== Mrps25 Small ribosomal subunit protein mS25 in Mus musculus ==

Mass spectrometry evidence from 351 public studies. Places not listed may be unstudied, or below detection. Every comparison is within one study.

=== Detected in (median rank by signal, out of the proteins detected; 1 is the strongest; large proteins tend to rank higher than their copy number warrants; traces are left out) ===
posterior presomitic mesoderm: #180 of 7400 (1 study)
anterior presomitic mesoderm: #580 of 7500 (1 study)
kidney glomerulus: #690 of 8800 (1 study)
somites: #900 of 7500 (1 study)
bone marrow pro/pre-B cells: #700 of 4200 (1 study)
J774A.1 cells: #1000 of 5900 (1 study)
hematopoietic progenitor cells: #1200 of 6600 (1 study)
cardiomyocytes: #1200 of 5800 (2 studies, 1100 to 1300)
immortalized bone marrow-derived macrophages: #1200 of 5100 (3 studies, 1100 to 2600)
intestinal epithelial cells: #1500 of 7300 (1 study)
BMA3.1A7 cells: #1300 of 5500 (1 study)
glomerulus: #1400 of 6300 (3 studies, 450 to 3800)
colon epithelium (Mus musculus with Citrobacter rodentium): #1900 of 6300 (1 study)
Neuro-2a cells: #2000 of 6900 (3 studies, 1800 to 2700)
cancer-associated fibroblasts: #1800 of 5500 (1 study)
brown adipose tissue: #1700 of 4700 (7 studies, 1200 to 2700)
N9 microglia: #1900 of 6300 (1 study)
RAW264.7 cells: #1900 of 5700 (2 studies, 1100 to 2700)
hepatocytes: #2000 of 6600 (3 studies, 1200 to 3400)
adipose tissue: #2000 of 6500 (1 study)
liver-recruited macrophages: #1700 of 4600 (1 study)
B cells: #2100 of 7000 (2 studies, 1100 to 3100)
intestinal organoids: #1900 of 5300 (2 studies, 1800 to 1900)
kidney tubules: #2000 of 6100 (2 studies, 1700 to 2300)
muscle-tendon junction: #1500 of 3400 (1 study)
Th17 cells: #2000 of 6000 (1 study)
small intestine epithelium: #1800 of 4900 (1 study)
skeletal muscle fibers: #1100 of 1800 (1 study)
C2C12 myotubes: #2000 of 5300 (2 studies, 900 to 3000)
IMG microglial cells: #2400 of 7700 (2 studies, 2200 to 2500)
hippocampal neurons: #2300 of 7300 (2 studies, 1500 to 3200)
primary neurons: #2600 of 9200 (1 study)
CD4+ T cells: #2200 of 6600 (6 studies, 1800 to 2800)
BV-2 cells: #2200 of 6200 (3 studies, 1700 to 3400)
heart: #1900 of 4500 (20 studies, middle half 1700 to 2500)
KP-1 cells: #1800 of 3600 (1 study)
cortical cultures: #1900 of 4200 (1 study)
kidney medullary cells: #1900 of 4200 (1 study)
γδT17 cells: #2400 of 6100 (1 study)
Hepa 1-6 cells: #2400 of 6100 (2 studies, 1700 to 3100)
Hoxb8-derived macrophages: #2200 of 5100 (2 studies)
mIMCD-3 cells: #2200 of 5100 (2 studies, 1700 to 2700)
NSC-34 cells: #2500 of 6300 (1 study)
heart left ventricle: #1800 of 3500 (4 studies, 1300 to 2300)
left ventricle: #2200 of 4900 (3 studies)
blood progenitor cells: #2900 of 8300 (1 study)
embryo: #2300 of 5400 (2 studies, 670 to 4000)
CD8+ T cells: #2600 of 6800 (10 studies, middle half 2400 to 3200)
gastruloids: #2300 of 5000 (1 study)
right ventricle: #2300 of 5000 (2 studies, 2200 to 2300)
kidney: #2400 of 5700 (15 studies, middle half 2100 to 3000)
pluripotent stem cells: #2700 of 7000 (1 study)
spinal cord stem cell cultures: #2300 of 4900 (1 study)
NIH-3T3 cells: #2400 of 5500 (4 studies, 1900 to 3500)
epididymal white adipose tissue: #2500 of 6200 (3 studies, 2500 to 5100)
3T3-L1 adipocytes: #1800 of 3000 (1 study)
brain endothelial cells: #2500 of 5500 (3 studies, 1900 to 4500)
fibroblasts: #2700 of 6400 (2 studies, 2200 to 3200)
pericytes: #2400 of 5000 (1 study)
lymph node T cells: #2800 of 7000 (1 study)
liver: #2500 of 5700 (50 studies, middle half 2100 to 3000)
neuroblastoma tumor: #3100 of 8200 (2 studies, 2900 to 3200)
CGR8 cells: #2600 of 6000 (1 study)
thymus: #2000 of 3500 (1 study)
bone marrow-derived macrophages: #2700 of 6300 (5 studies, 750 to 3600)
C2C12 cells: #2700 of 6100 (2 studies)
bone marrow inflammatory monocytes: #2800 of 6700 (1 study)
Y1 cells: #2000 of 3400 (1 study)
preCFU-E bone marrow progenitors: #2300 of 4400 (1 study)
primary myoblasts: #2500 of 5000 (2 studies, 1700 to 3200)
macrophages: #2600 of 5500 (2 studies, 2000 to 3100)
colon epithelial cells: #2700 of 5800 (4 studies, 2100 to 3800)
gastric epithelial cells: #2300 of 4400 (1 study)
embryonic fibroblasts: #2900 of 6500 (16 studies, middle half 2100 to 3100)
cortical neurons: #2700 of 5800 (4 studies, 2000 to 3500)
lung adenocarcinoma cells: #2700 of 5500 (1 study)
Hoxb8 progenitor cells: #2500 of 4800 (1 study)
blastocyst: #2400 of 4400 (3 studies, 2300 to 2900)
large intestine: #3100 of 7300 (1 study)
AML12 cells: #2800 of 5800 (2 studies)
tendon: #2200 of 3600 (1 study)
embryonic stem cells: #2600 of 5000 (23 studies, middle half 2000 to 3200)
colon: #3400 of 8200 (4 studies, 1500 to 5400)
left atrium: #2700 of 5500 (1 study)
LM3 cells: #2800 of 5800 (1 study)
embryo head: #3200 of 7400 (1 study)
subcutaneous adipose tissue: #3500 of 8700 (1 study)
right atrium: #2800 of 5500 (1 study)
osteoclasts: #2300 of 3500 (1 study)
activated splenocytes: #2800 of 5000 (1 study)
bone marrow: #3100 of 6200 (1 study)
immortalized macrophages: #2700 of 4900 (1 study)
primary hepatocytes: #2800 of 4900 (2 studies, 2700 to 2800)
soleus muscle: #2800 of 4900 (4 studies, 2200 to 3300)
Pfa1 cells: #2500 of 4100 (1 study)
LLC cells: #2900 of 5500 (1 study)
round spermatids: #3300 of 7000 (1 study)
MEF cells: #2900 of 5100 (1 study)
ML-1 cells: #3300 of 7000 (1 study)
Th2 cells: #3400 of 7200 (2 studies, 3100 to 3700)
hippocampus: #3200 of 6200 (10 studies, middle half 2400 to 4100)
visceral adipose tissue: #3800 of 8700 (1 study)
muscle stem cells: #3400 of 6900 (1 study)
skeletal muscle: #2500 of 3800 (5 studies, 1900 to 3800)
stomach: #3500 of 7400 (2 studies, 3400 to 3600)
dorsal root ganglion: #3700 of 7900 (3 studies, 1900 to 4800)
spermatogonia: #3600 of 7300 (1 study)
intestine: #3300 of 6200 (2 studies, 3100 to 3500)
preosteoclasts: #3100 of 5600 (1 study)
cortical astrocytes: #3400 of 6500 (1 study)
cultured microglia: #3600 of 7000 (1 study)
reprogrammed hepatocytes: #2600 of 3800 (1 study)
B16-F10 cells: #3700 of 7400 (1 study)
cerebellum: #3400 of 6300 (2 studies, 2700 to 4100)
Ba/F3 cells: #3100 of 5300 (2 studies, 2900 to 3400)
diaphragm: #3400 of 6100 (1 study)
cecum: #2800 of 4200 (1 study)
cortical cultures (Mus musculus with Human alphaherpesvirus 1): #2800 of 4100 (1 study)
MH22a cells: #3500 of 6300 (1 study)
quadriceps muscle: #3000 of 4700 (2 studies, 2300 to 3700)
neural stem cells: #2800 of 4000 (3 studies, 1700 to 5100)
activated B cells: #3900 of 7800 (2 studies, 3800 to 4100)
T-cell blasts: #2900 of 4100 (1 study)
brain: #3700 of 6600 (18 studies, middle half 2700 to 4200)
testis: #4200 of 8600 (3 studies, 4100 to 4900)
tenocytes: #3600 of 6200 (1 study)
bEnd.3 cells: #3300 of 5300 (2 studies, 3000 to 3600)
gonadal adipose tissue: #3700 of 6400 (1 study)
MutuDC cells: #3700 of 6400 (1 study)
subcutaneous white adipose tissue: #3900 of 7100 (2 studies, 3700 to 4100)
pancreatic cancer cells: #4000 of 7100 (1 study)
thalamus: #4500 of 8800 (1 study)
prefrontal cortex: #3400 of 5100 (1 study)
astrocytes: #4000 of 6800 (2 studies, 2900 to 5100)
spinal cord neural stem cells: #3600 of 5400 (1 study)
cerebral cortex: #4000 of 6800 (5 studies, 3800 to 4800)
spermatocytes: #4100 of 7000 (1 study)
T cells: #4100 of 6800 (2 studies, 3500 to 4700)
AML cells: #3700 of 5600 (1 study)
E0771 cells: #3900 of 6000 (1 study)
B16 cells: #3800 of 5600 (1 study)
spinal cord macrophages: #4700 of 8400 (1 study)
ovary: #4600 of 7900 (1 study)
spleen: #4700 of 8100 (5 studies, 2300 to 5400)
thoracic aorta: #4700 of 7900 (1 study)
pancreas: #4700 of 7900 (1 study)
hypothalamus: #4500 of 7100 (3 studies, 3500 to 4900)
striatum: #4800 of 7800 (3 studies, 2600 to 4900)
cytotoxic T cells: #4400 of 6800 (3 studies, 3500 to 4500)
small intestine: #4600 of 6900 (1 study)
gonadal white adipocytes: #5000 of 7600 (1 study)
hepatoma cells: #5300 of 8600 (1 study)
MIN6 cells: #5300 of 8300 (1 study)
lung fibroblasts: #4900 of 7100 (1 study)
glomeruli: #6100 of 9700 (1 study)

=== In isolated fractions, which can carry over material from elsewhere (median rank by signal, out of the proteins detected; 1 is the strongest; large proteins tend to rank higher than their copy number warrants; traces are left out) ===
T-cell blasts, exosomes: #380 of 3100 (1 study)
brown adipocytes, mitochondria: #420 of 3200 (1 study)
hepatic stellate cells, membranes: #590 of 3900 (1 study)
macrophages, ribosomes: #430 of 1400 (1 study)
small intestinal epithelial cells, membranes: #940 of 6400 (1 study)
heart, mitochondria: #500 of 1700 (1 study)
T-cell blasts, T-cell immunological synaptosomes: #760 of 3300 (1 study)
mesothelial cells, membranes: #1100 of 6000 (1 study)
embryonic stem cells, nucleus: #1200 of 6700 (1 study)
kidney, nuclear extract: #1600 of 7200 (1 study)
bone marrow, membranes: #2100 of 8500 (1 study)
C2C12 cells, cytoplasm: #2000 of 6900 (1 study)
brain microvessels, microvascular fragments: #2600 of 9100 (1 study)

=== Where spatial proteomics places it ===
mitochondrion: cortical neurons, primary neurons, liver, E14TG2a cells

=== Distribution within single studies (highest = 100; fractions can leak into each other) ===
kidney 100, thymus 56, spleen 24
BV-2 cells 100, cultured microglia 29, microglia 12
kidney 100, liver 88, brain 57
heart 100, kidney 57, large intestine 52, skeletal muscle 51, down to gonadal adipose tissue 36

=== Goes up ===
LPS + IL-4 stimulation vs naive [primary B cells from mouse lymph nodes, activated in culture]: 2.5-fold (n=3)
anti-CD40 (40 h) vs naive [B cells purified from lymph nodes of adult C57BL/6 mice]: 1.8-fold (n=3)
blastocyst vs full-grown oocyte [blastocysts from C57BL/6J female x PWK/PhJ male mice, cultured in vitro from 8-cell embryos vs full-grown oocytes of C57BL/6J female mice]: quantified only in Blastocyst (n=2)
CD3/CD28 activation for 24 h vs non-stimulated, empty vector [primary CD4+ T cells from mice transduced with an empty vector]: 1.5-fold (n=4)
CD3/CD28 activation for 48 h vs non-stimulated, empty vector [primary CD4+ T cells from mice transduced with an empty vector]: 1.9-fold (n=4)
Ant2 knockout vs wild type [CD8 T cells from spleen of mice]: quantified only in Ant2 knockout (n=5)
CD3/CD28 stimulation for 48 h vs not stimulated, Foxk1 knockout [CD8+ T cells from wild-type mice]: 2-fold (n=4)
CYLD-deficient vs wild-type, day 4 of reprogramming [mouse embryonic fibroblasts and early iPSC colonies during reprogramming with Yamanaka factors]: 1.5-fold (n=3)
day 3 vs day 0 of reprogramming, wild-type [mouse embryonic fibroblasts and early iPSC colonies during reprogramming with Yamanaka factors]: 1.8-fold (n=3)
Lonp1 siRNA knockdown (48 h) vs non-targeting siRNA [immortalized mouse embryonic fibroblasts]: 1.8-fold (n=3)
Clpp knockout plus Lonp1 knockdown vs control [immortalized mouse embryonic fibroblasts]: 2.1-fold (n=3)
Lonp1 siRNA knockdown vs non-targeting siRNA, both in Clpp knockout cells [immortalized mouse embryonic fibroblasts]: 1.6-fold (n=3)
muscle-specific Taz knockout vs wild type, both on high-fat control diet [gastrocnemius muscle of adult male mice]: 1.5-fold (n=5)
muscle-specific Taz knockout vs wild type, both on high-fat diet with fish oil [gastrocnemius muscle of adult male mice]: 1.6-fold (n=4)
Mterf4 knockout vs control [Percoll-purified mitochondria from hearts of mice]: 5.7-fold (n=4)
Lrpprc knockout vs control [Percoll-purified mitochondria from hearts of mice]: quantified only in Lrpprc KO (n=3)
Lrpprc knockout vs control at 7 weeks of age [Percoll-purified mitochondria from hearts of mice]: 1.6-fold (n=4)
cardiomyocyte Rhot1/2 knockout vs control, at 4 weeks of age [left ventricular heart tissue of mice with cardiomyocyte-selective Rhot1/2 deletion or controls]: 1.7-fold (n=6)
CMTR1 conditional knockout (Emx1-Cre) vs wild type [hippocampus of 10-week-old male mice]: 1.3-fold (n=4)
osmotic stress (sucrose 450 mosm/L, 24 h) vs control medium, both mock transfected [mouse embryonic fibroblast (MEF) cells]: 1.8-fold (n=5)
24 h 2D culture of primary hepatocytes vs whole liver [primary hepatocytes isolated from liver of adult male C57BL/6NTac mice and 2D-cultured vs liver of adult male C57BL/6NTac mice]: quantified only in Cultured 24 h (n=8)
early diplotene vs late pachytene spermatocytes [sorted male germ cells from mouse testis]: 2.4-fold (n=3)
cold (5 °C) vs thermoneutral (30 °C), 3 weeks [subcutaneous white adipose tissue of male C57BL/6J mice]: 2.4-fold (n=5)

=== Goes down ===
rapamycin vs no rapamycin, both with anti-IgM + anti-CD40 + IL-4 [primary B cells from mouse lymph nodes, activated in culture]: 1.7-fold (n=3)
activated vs naive [primary B cells from mouse lymph nodes]: 14-fold (n=3)
LPS and IL-4 (24 h) vs naive [CD19+ B cells sorted from lymph nodes of adult C57BL/6 mice]: 2.3-fold (n=3)
anti-IgM (40 h) vs naive [B cells purified from lymph nodes of adult C57BL/6 mice]: 2.2-fold (n=3)
anti-IgM + anti-CD40 (40 h) vs naive [B cells purified from lymph nodes of adult C57BL/6 mice]: 2.5-fold (n=3)
anti-IgM + anti-CD40 + IL-4 (40 h) vs naive [B cells purified from lymph nodes of adult C57BL/6 mice]: 2.6-fold (n=3)
anti-IgM + IL-4 (40 h) vs naive [B cells purified from lymph nodes of adult C57BL/6 mice]: 2.5-fold (n=3)
T-cadherin siRNA vs control siRNA [C2C12 mouse myotubes]: 1.6-fold (n=4)
Usp30 knockout vs wild type, IL-2 maintained [in vitro activated cytotoxic T lymphocytes from mouse, maintained in IL-2]: 11-fold (n=4)
untreated culture for 12 h vs 0 h [cultured early preimplantation embryos of mice]: 7.8-fold (n=2)
serum/LIF steady state vs 2iL ground state [mouse E14Tg2a embryonic stem cells]: 1.5-fold (n=3)
Ssbp1 knockout vs control [ultrapure mitochondria isolated from hearts of 17-week-old mice]: 1.6-fold (n=5)
Polrmt knockout vs control [Percoll-purified mitochondria from hearts of mice]: 7.6-fold (n=9)
IMT vs vehicle, both on a chow diet [liver tissue of adult male C57BL/6N mice on a chow diet]: 2.5-fold (n=3)
IMT vs vehicle, both on a high-fat diet [liver tissue of adult male C57BL/6N mice on a high-fat diet]: 3.2-fold (n=3)
IMT vs vehicle, both on a chow diet [ultrapure mitochondria isolated from liver of adult male C57BL/6N mice on a chow diet]: 4.4-fold (n=3)
IMT vs vehicle, both on a high-fat diet [ultrapure mitochondria isolated from liver of adult male C57BL/6N mice on a high-fat diet]: 4.5-fold (n=3)
postnatal day 5 vs day 2 [oocytes isolated from mouse ovaries]: 1.6-fold (n=6)
postnatal day 15 vs day 10 [oocytes isolated from mouse ovaries]: 1.7-fold (n=6)
Pkp2 conditional knockout vs control [right ventricle of mice]: 1.3-fold (n=5)
imiquimod with vehicle gel vs vehicle gel only [back skin of adult mice]: 1.6-fold (n=6)
8 weeks vs 4 weeks of age [spleen of C57BL/6J mice]: 1.5-fold (n=10)

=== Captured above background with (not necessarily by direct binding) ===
Twinkle-APEX2 vs empty vector [APEX2 proximity-labelling streptavidin pull-downs from mouse C2C12 myoblasts]: quantified only in Twinkle-APEX2 (n=3)
Twinkle-K320E-APEX2 vs empty vector [APEX2 proximity-labelling streptavidin pull-downs from mouse C2C12 myoblasts]: quantified only in K320E-APEX2 (n=3)

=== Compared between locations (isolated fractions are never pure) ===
MoVes vs small EVs [extracellular vesicles from mouse 4T1 breast cancer cells]: quantified only in MoVes (n=3)
MoVes vs large EVs [extracellular vesicles from mouse 4T1 breast cancer cells]: 18-fold higher (n=3)
kidney vs brain [Mus musculus]: 1.7-fold higher (n=2)
kidney vs liver, ZT4 [Mus musculus nuclear extract]: 2-fold higher (n=3)
liver vs brain [Mus musculus]: 1.5-fold higher (n=2)
lung vs liver, ZT7 [Mus musculus nuclear extract]: 3.7-fold lower (n=3)
lung vs liver, ZT10 [Mus musculus nuclear extract]: 3.7-fold lower (n=3)
preCFU-E vs preMegE, both wild type [Mus musculus]: 2-fold higher (n=3)
TIS vs parental cell lysate [Mus musculus T-cell blasts]: 21-fold higher (n=3)
exosomes vs parental cell lysate [Mus musculus T-cell blasts]: 130-fold higher (n=3)
tendon vs muscle-tendon junction [soleus muscle of mice, dissected into parts]: 1.8-fold lower (n=4)
thymus vs spleen [Mus musculus]: 2-fold higher (n=3)